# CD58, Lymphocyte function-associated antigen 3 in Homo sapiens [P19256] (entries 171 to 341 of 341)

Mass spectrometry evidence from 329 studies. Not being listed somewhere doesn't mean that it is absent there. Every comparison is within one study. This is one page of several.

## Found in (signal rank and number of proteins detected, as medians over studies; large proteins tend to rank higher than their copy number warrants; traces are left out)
- renal proximal tubular epithelial cells (Homo sapiens with BK polyomavirus) — #4900 of 7500 (1 study)
- lymphoma cell lines — #5400 of 9100 (1 study)
- fibroblasts (Homo sapiens with Murine respirovirus) — #4900 of 7300 (1 study)
- MIA PaCa-2 cells — #4800 of 7000 (3 studies)
- colon goblet cells — #4700 of 6800 (1 study)
- melanoma cells — #5000 of 7400 (1 study)
- cardiac endothelial cells — #5300 of 8400 (1 study)
- LS180 cells — #6100 of 11000 (1 study)
- blood outgrowth endothelial cells — #5400 of 8300 (1 study)
- LP-1 cells — #5300 of 8100 (1 study)
- valve interstitial cells — #5200 of 7600 (1 study)
- HEK293 Flp-In cells — #5500 of 8400 (1 study)
- iPSC-derived cardiomyocytes — #5600 of 8800 (2 studies, 4100 to 7200)
- T-REx-293 cells — #5700 of 8900 (1 study)
- MEL202 R625G-DEG cells — #5400 of 7900 (1 study)
- liver endothelial cells — #5600 of 8400 (1 study)
- OPM-2 cells — #5500 of 8100 (1 study)
- lung endothelial cells — #5700 of 8500 (1 study)
- kidney endothelial cells — #5700 of 8500 (1 study)
- cultured cancer cells — #5700 of 8300 (1 study)
- KYSE-270 cells — #5600 of 8300 (1 study)
- kidney tubular epithelial cells — #6300 of 9200 (1 study)
- SK-MEL-28 cells — #6900 of 11000 (1 study)

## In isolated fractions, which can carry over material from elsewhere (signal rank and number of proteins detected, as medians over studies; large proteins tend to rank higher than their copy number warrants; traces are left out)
- OVCAR-8 cells, cell surface — #61 of 1300 (1 study)
- TOM-1 cells, cell surface — #83 of 2300 (1 study)
- EBV B lymphoblastoid cells, cell surface — #130 of 2700 (1 study)
- BJAB cells, cell surface — #75 of 940 (1 study)
- N/TERT keratinocytes, cell surface — #130 of 2800 (1 study)
- REH cells, cell surface — #120 of 2300 (1 study)
- C91/PL cells, virions (Homo sapiens with Human T-lymphotropic virus 1) — #120 of 2100 (1 study)
- ARH-77 cells, cell surface — #150 of 2500 (1 study)
- B-ALL cell lines, cell surface — #81 of 750 (1 study)
- HaCaT cells, cell surface — #120 of 1100 (1 study)
- SEM cells, cell surface — #180 of 2400 (1 study)
- MIA PaCa-2 cells, cell surface — #150 of 1300 (1 study)
- K562 cells, SMA-resistant membranes — #120 of 710 (1 study)
- ARPE-19 cells, early endosomes — #230 of 2600 (1 study)
- myeloma cell lines, cell surface — #140 of 850 (1 study)
- red blood cells, membranes — #160 of 1100 (1 study)
- monocytes, cell surface — #110 of 500 (1 study)
- SUP-B15 cells, cell surface — #240 of 2300 (1 study)
- T128 cells, cell surface — #270 of 2800 (1 study)
- L363 cells, cell surface — #280 of 3000 (1 study)
- BV-173 cells, cell surface — #260 of 2500 (1 study)
- BEL-1 cells, cell surface — #250 of 2300 (1 study)
- PANC-1 cells, cell surface — #200 of 1400 (1 study)
- THP-1 cells, cell surface — #130 of 540 (1 study)
- KG-1a cells, SMA-resistant membranes — #320 of 2700 (1 study)
- glioma cells, extracellular vesicles — #200 of 980 (1 study)
- KOPN-8 cells, cell surface — #290 of 2100 (1 study)
- ARPE-19 cells, extracellular vesicles — #280 of 1700 (1 study)
- NALM-6 cells, SMA-resistant membranes — #170 of 580 (1 study)
- P493-6 cells, membranes — #390 of 2700 (1 study)
- MDA-MB-231 cells, extracellular vesicles — #300 of 1500 (4 studies, 150 to 500)
- ARPE-19 cells, late endosomes — #400 of 2400 (1 study)
- SH-SY5Y cells, cell surface — #410 of 2300 (1 study)
- Jurkat cells, SMA-resistant membranes — #330 of 1500 (1 study)
- AMO-1 cells, cell surface — #470 of 2400 (2 studies, 360 to 580)
- RS4;11 cells, cell surface — #510 of 2600 (1 study)
- colorectal cancer organoids, culture medium — #610 of 3700 (1 study)
- pancreatic cancer cell lines, cell surface — #640 of 3600 (1 study)
- RPMI 8226 cells, cell surface — #580 of 2900 (2 studies, 490 to 680)
- SW480 cells, culture medium — #840 of 5100 (1 study)
- K562 cells, mitochondria insoluble fraction — #620 of 2700 (1 study)
- amniotic fluid, extracellular vesicles — #700 of 3400 (1 study)
- MCF10A cells, extracellular vesicles — #560 of 2100 (1 study)
- NBL-S cells, plasma membrane — #860 of 4800 (1 study)
- vascular smooth muscle cells, extracellular vesicles — #780 of 3900 (1 study)
- SK-N-BE(2)-C cells, plasma membrane — #970 of 4900 (1 study)
- NLF cells, plasma membrane — #910 of 4300 (1 study)
- U2OS cells, mitochondrial membranes — #860 of 3600 (1 study)
- SK-N-AS cells, plasma membrane — #980 of 4400 (1 study)
- iPSC-derived astrocytes, extracellular vesicles — #790 of 2700 (1 study)
- A549 cells, early endosomes (Homo sapiens with Influenza A virus) — #1300 of 7400 (1 study)
- A549 cells, late endosomes (Homo sapiens with Influenza A virus) — #1300 of 7200 (1 study)
- IMR-5 cells, plasma membrane — #1100 of 4500 (1 study)
- SH-SY5Y cells, plasma membrane — #1100 of 4600 (1 study)
- neuroblastoma xenograft, plasma membrane — #1200 of 4400 (1 study)
- glioblastoma cells, mitochondria-associated membranes — #1800 of 7500 (1 study)
- HEK293 cells, mitochondria — #1900 of 7000 (2 studies, 1900 to 2000)
- engineered vascular tissue, soluble extract — #2300 of 8100 (1 study)

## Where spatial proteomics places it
- plasma membrane — U2OS cells, MRC-5 cells, fibroblasts, NCI-H322 cells, U251 cells, liver, HEK293 cells, SGBS preadipocytes

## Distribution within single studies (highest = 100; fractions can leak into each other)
- hCMEC/D3 cells plasma membrane 100, hCMEC/D3 cells crude membranes 48, HBMEC/ciB cells plasma membrane 46, HBMEC/ciB cells crude membranes 20
- HCC70 cells 100, HCC1937 cells 70, MCF7 cells 62, HCC1954 cells 55, down to HCC1569 cells 23
- BT-20 cells 100, HCC38 cells 74, SUM149PT cells 65, HCC1143 cells 43, down to CAL-51 cells 24
- TOM-1 cells cell surface 100, REH cells cell surface 56, EBV B lymphoblastoid cells cell surface 44, SEM cells cell surface 32, down to RS4;11 cells cell surface 7
- SD-1 cells 100, KG-1a cells 29, SET-2 cells 23, MM1 cells 20, down to PL-21 cells 6
- RPMI-7951 cells 100, A375 cells 73, G-361 cells 41, SH-4 cells 36, down to SK-MEL-1 cells 30
- Kasumi-2 cells 100, MHH-CALL-2 cells 97, COG-LL-319h cells 93, Kasumi-10 cells 90, down to Jurkat cells 11
- CAL-33 cells 100, SK-N-AS cells 49, Jurkat cells 36, HEK293T cells 22
- SNU-387 cells 100, PH5CH hepatocytes 20, HLE cells 14, HLF cells 11, down to Huh7 cells 4
- SK-MEL-2 cells 100, LPS141 cells 94, A431 cells 92, NCI-H1975 cells 74, down to NCI-H2030 cells 36
- SNU-387 cells 100, PH5CH-LTm cells 35, PH5CM-LTb1 cells 33, PH5CH cells 20, down to Huh7 cells 4
- GIN8 cells membranes 100, GIN28 cells membranes 67, GIN31 cells membranes 41, astrocytes membranes 10
- fractions of MDA-MB-231 cells: large extracellular vesicles 100, motile vesicles 56, small extracellular vesicles 55, blebbisomes 42

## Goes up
- human A375 melanoma cells; CR-1-31-B (10 nM, 36 h) vs DMSO: 1.6× (n=4)
- sorted CD14++CD16- classical blood monocytes of adults; ARDS vs healthy control: 2.6× (n=4)
- large extracellular vesicles isolated from blood plasma of healthy adults; 7 days storage vs immediate processing, citrate tube: 19× (n=3)
- differentiated epithelial cells of human colon organoids grown in vitro vs stem cells of human colon organoids grown in vitro; differentiated cells vs stem cells: 1.9× (n=3)
- primary human coronary artery endothelial cells cultured for 7 days; 1% O2 vs 20% O2 for 7 days: 1.6× (n=5)
- cultured human cells; STM METTL3 inhibitor vs DMSO: 1.5× (n=4)
- human Daoy medulloblastoma cells; LIN28B siRNA vs non-targeting control siRNA: 1.6× (n=3)
- FACS-sorted erythroid cells from in vitro differentiation of human CD34+ hematopoietic stem and progenitor cells; orthochromatic stage vs polychromatophilic stage: 1.7× (n=4)
- patient-derived GNS166 glioma stem cells cultured as adherent neural stem cell cultures; 5 µM FRB44 vs untreated: 1.7× (n=4)
- human GSC456 glioblastoma stem cells; YRDC knockdown vs control knockdown, both in high threonine medium: 1.6× (n=4)
- human HEK293T cells; cysteine-free medium vs complete medium (24 h): 1.5× (n=4)
- cell surface of human HF-TERT fibroblasts infected with HCMV for 72 h; HCMV lacking UL148 vs wild-type HCMV: 4× (n=2)
- cell surface of human HF-TERT fibroblasts infected with HCMV for 72 h; HCMV lacking UL148 and UL148D vs wild-type HCMV: 4.2× (n=2)
- human HMC3 microglial cells; Torin2 (24 h) vs DMSO: 1.7× (n=3)
- human HT29 colorectal cancer cells; PHD2 and GSTP1 double knockout vs control: 1.7× (n=3)
- human IMR90 lung fibroblasts; replicative senescent vs proliferative cells: 1.8× (n=4)
- human induced pluripotent stem cells differentiated into keratinocytes in culture; day 17 of differentiation vs day 0: 4.4× (n=5)
- human K029A melanoma cells; pitavastatin (24 h) vs DMSO, in BRAF-inhibitor resistant cells: 1.5× (n=3)
- human K029A melanoma cells; chronic BRAF-inhibitor resistant vs parental, both DMSO-treated: 1.9× (n=3)
- lysosomes isolated by Lyso-IP from human K562 CRISPRi cells (total lysosomal extract); ATP6V1E1 knockdown vs non-targeting control: 1.7× (n=3)
- human LM3 hepatocellular carcinoma cells; MALAT1 knockdown vs negative control: 1.9× (n=3)
- cytosolic fraction of human MB135 myoblasts with inducible PABPN1 Ala16; doxycycline-induced expanded PABPN1 (Ala16) vs vehicle: 1.5× (n=3)
- human MCF-7 breast cancer cells; 3T3-L1A-derived extracellular vesicles (2 µg/ml, 48 h) vs untreated: 1.8× (n=9)
- human MDA-MB-231 breast cancer cells; palbociclib (7 days) vs DMSO, in serum-containing medium: 1.5× (n=2)
- human OCI-Ly8 diffuse large B cell lymphoma cells; DOT1L inhibitor plus EZH2 inhibitor vs DMSO: 1.7× (n=4)
- human PANC-1 pancreatic cancer cells; RMC-7977 (168 h) vs DMSO: 2.4× (n=3)
- human PaTu-8902 pancreatic cancer cells; 500 nM brequinar (7 days) vs DMSO: 1.4× (n=3)
- human PaTu-8902 pancreatic cancer cells; 5 uM brequinar (7 days) vs DMSO: 1.5× (n=3)
- erythrocyte membrane vesicles extruded from ghosts of human donor erythrocytes; blood frozen at -80 °C for 21 days vs fresh, extruded vesicles: 2.6× (n=3)
- in vitro differentiated human SGBS adipocytes; 10 µM TBBPA vs DMSO (8 days): 1.7× (n=4)
- human SH-SY5Y neuroblastoma cells; heterozygous USP7 knockout vs wild type, undifferentiated: 1.6× (n=3)
- human SH-SY5Y neuroblastoma cells; FT671 vs DMSO, undifferentiated: 2.1× (n=3)
- human SH-SY5Y neuroblastoma cells; retinoic acid in 10% FBS for 6 days vs undifferentiated: 3.1× (n=3)
- human SH-SY5Y neuroblastoma cells; retinoic acid then retinoic acid plus TPA in 10% FBS for 6 days vs undifferentiated: 3.7× (n=3)
- human SH-SY5Y neuroblastoma cells; retinoic acid in 3% FBS for 6 days vs undifferentiated: 2.2× (n=3)
- human SH-SY5Y neuroblastoma cells; retinoic acid then retinoic acid plus TPA in 3% FBS for 6 days vs undifferentiated: 3.2× (n=3)
- human U1 promonocytic cells latently infected with HIV-1; prostratin vs untreated: 1.4× (n=3)
- human U937 promonocytic cells; prostratin vs untreated: 1.3× (n=3)
- human U937 promonocytic cells; DON plus prostratin vs untreated: 1.4× (n=3)
- human umbilical vein endothelial cells (HUVEC) cultured under flow or static conditions; laminar shear stress vs static: 1.9× (n=4)
- human umbilical vein endothelial cells (HUVEC) cultured under flow or static conditions; laminar vs oscillatory shear stress: 1.7× (n=4)
- human VL-17A cells (HepG2 derivative overexpressing alcohol dehydrogenase and CYP2E1); 100 mM ethanol for 48 h vs untreated: 2× (n=5)

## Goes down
- human 22Rv1 prostate cancer cells vs human RWPE-1 benign prostate epithelial cells; 22Rv1 prostate cancer cells vs benign RWPE-1 cells, both in MEM: 3.5× (n=3)
- secreted proteins in conditioned medium of cultured human cells; STM METTL3 inhibitor vs DMSO: 1.4× (n=4)
- human HCT116 colorectal cancer cells; BRG1 knockout after 8 months vs early time point: 1.7× (n=2)
- human HEK293T cells; MARCHF6 knockout vs non-targeting control: 1.3× (n=3)
- human induced pluripotent stem cells 201B7 vs human dermal fibroblasts HDF1388 in culture; iPSC 201B7 vs parental dermal fibroblasts: 2× (n=3)
- human Ff-I01 iPSCs differentiated into hepatocyte-like cells in 2D culture; day 21 of differentiation vs day 0 iPSCs: 2.3× (n=3)
- human jejunal enteroids derived from adult stem cells; apical-out suspension culture vs Matrigel culture, both in differentiation medium for 6 days: 1.8× (n=4)
- human K029A melanoma cells; pitavastatin plus GGPP vs pitavastatin alone, in BRAF-inhibitor resistant cells: 1.3× (n=3)
- human LNCaP prostate cancer cells vs human RWPE-1 benign prostate epithelial cells; LNCaP prostate cancer cells vs benign RWPE-1 cells, both in MEM: 2.7× (n=3)
- early-stage non-small cell lung cancer tumours; large cell neuroendocrine carcinoma vs adenocarcinoma: 1.3× (n=10)
- human MCF-7 breast cancer cells FACS-sorted from 3D spheroids; co-culture with neural progenitor cells vs spheroids alone: 1.4× (n=4)
- human MDA-MB-231 breast cancer cells; actinomycin D (18 h) vs untreated: 1.5× (n=5)
- human MDA-MB-231BR breast cancer cells; Plasmax vs DMEM culture medium: quantified only in DMEM (n=3)
- human PC3 prostate cancer cells vs human RWPE-1 benign prostate epithelial cells; PC3 prostate cancer cells vs benign RWPE-1 cells, both in MEM: 1.5× (n=3)
- human RPE1 cells arrested in G1 with palbociclib; enlarged cells vs contact-inhibited cells, both in palbociclib for 6 days: 1.4× (n=3)
- in vitro differentiated human SGBS adipocytes; rosiglitazone vs DMSO (4 days): 2× (n=4)
- in vitro differentiated human SGBS adipocytes; 10 µM TBBPS vs DMSO (4 days): 1.8× (n=4)
- in vitro differentiated human SGBS adipocytes; 10 µM TCBPS vs DMSO (8 days): 1.6× (n=4)
- urine of adult people; CKD stage 3 vs healthy controls: 1.9× (n=6)
- urine of adult people; CKD stage 5 vs healthy controls: 8.3× (n=6)
- urine of adult people; CKD stage 5 vs CKD stage 1: 5.6× (n=9)
- urine of people in living kidney transplantation; recipients 4 weeks after transplantation vs donors before transplantation: 2.2× (n=23)

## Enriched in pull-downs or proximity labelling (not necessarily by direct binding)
- immunoprecipitates from human A375 melanoma cells; CD58 IP vs IgG control IP: quantified only in CD58 IP (n=3)
- streptavidin pull-downs of surface proximity-biotinylated proteins from human BLM melanoma cells; anti-PD-L1 proximity biotinylation pull-down vs IgG1 isotype control: 5.7× (n=3)
- streptavidin pull-downs of cell-surface proximity-labelled human MEL562 melanoma cells; TLR7 probe vs IgG control: quantified only in TLR7 probe (n=3)
- immunoprecipitates from a human patient-derived melanoma cell line; CD58 IP vs IgG control IP: quantified only in CD58 IP (n=3)
- streptavidin pull-downs of newly synthesized extracellular matrix proteins from human NCI-H358 lung carcinoma cells grown in decellularized rat lung scaffolds; Ac4GalNAz-labelled pull-down vs vehicle (DMSO) pull-down: quantified only in scaffold Ac4GalNAz (n=3)
- streptavidin pull-downs of newly synthesized extracellular matrix proteins from human NCI-H358 lung carcinoma cell tumoroids; Ac4GalNAz-labelled pull-down vs vehicle (DMSO) pull-down: quantified only in tumoroid Ac4GalNAz (n=4)

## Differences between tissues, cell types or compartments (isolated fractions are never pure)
- cortical brain tissue of healthy adult humans; isolated cerebral vessels vs bulk cortical tissue: 3.4× higher (n=4)
- Homo sapiens; cultured fibroblasts vs cultured keratinocytes: 5.4× lower (n=5)
- Homo sapiens foreskin fibroblasts; nuclear vs cytoplasmic fraction, mock-infected: 4.6× higher (n=3)
- Homo sapiens plasma membrane; HBMEC/ciB vs hCMEC/D3 plasma membrane: 2× lower (n=3)
- Homo sapiens hCMEC/D3 cells; plasma membrane vs crude membrane in hCMEC/D3 cells: 2× higher (n=3)
- Homo sapiens cell surface; RS4;11 B-ALL cells vs EBV B lymphoblastoid cells: 5.4× lower (n=3)